**TG 18:3_40:7**

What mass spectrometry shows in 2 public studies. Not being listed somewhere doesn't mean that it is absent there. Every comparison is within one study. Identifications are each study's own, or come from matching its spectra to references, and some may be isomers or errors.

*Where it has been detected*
liver (Mus musculus)	1 study
liver tumor (Mus musculus)	1 study

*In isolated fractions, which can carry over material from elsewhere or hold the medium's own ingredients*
SH-SY5Y cells, endolysosomes (Homo sapiens)	1 study